**PNPLA7, Patatin-like phospholipase domain-containing protein 7 in Homo sapiens**

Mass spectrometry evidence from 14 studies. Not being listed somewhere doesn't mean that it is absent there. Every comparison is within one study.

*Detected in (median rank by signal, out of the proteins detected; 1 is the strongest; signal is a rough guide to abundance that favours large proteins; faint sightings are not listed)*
skeletal muscle  #2100 of 5100 (1 study)
U-87 MG cells  #1700 of 2500 (1 study)
pancreatic islets  #3300 of 6900 (1 study)
dentate gyrus  #3200 of 4900 (1 study)
hepatocytes  #3400 of 5200 (2 studies)
prefrontal cortex  #4400 of 8500 (1 study)
exocrine pancreas  #4600 of 6700 (1 study)

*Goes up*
day 60 vs day 5 of maturation, cTnC D65A mutant [human iPSC-derived cardiomyocytes]: quantified only in D65A day 60 flat (n=3)
rosiglitazone vs DMSO (8 days) [in vitro differentiated human SGBS adipocytes]: 1.9x (n=3)
10 µM TCBPA vs DMSO (8 days) [in vitro differentiated human SGBS adipocytes]: 1.7x (n=4)

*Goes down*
EBV infection (2 days) vs uninfected [primary B cells isolated from human peripheral blood and cultured]: 1.9x (n=3)
EBV infection (4 days) vs uninfected [primary B cells isolated from human peripheral blood and cultured]: 5.4x (n=3)
EBV infection (7 days) vs uninfected [primary B cells isolated from human peripheral blood and cultured]: 6.4x (n=3)
EBV infection (14 days) vs uninfected [primary B cells isolated from human peripheral blood and cultured]: 7.7x (n=3)
EBV infection (28 days) vs uninfected [primary B cells isolated from human peripheral blood and cultured]: 8.4x (n=3)
SARS-CoV-2 infection (24 h) vs mock [human Calu-3 cells]: 1.8x (n=3)
reconditioning with whole blood vs decellularized [tissue-engineered human veins]: 1.6x (n=15)

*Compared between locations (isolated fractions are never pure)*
membrane/organelle fraction vs cytosol, resting cells [Homo sapiens CD4+ T cells]: 6.2x higher (n=3)
hepatic stellate cells vs hepatocytes [Homo sapiens]: quantified only in Hepatocytes (n=3)
liver sinusoidal endothelial cells vs hepatocytes [Homo sapiens]: quantified only in Hepatocytes (n=3)
islets vs exocrine tissue, non-pregnant [Homo sapiens]: 2x higher (n=6)

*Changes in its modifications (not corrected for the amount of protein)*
S355 phosphorylation (Q6ZV29): 10% serum (10 min) vs untreated [human ML-1 cells]: 2.2x higher (n=4)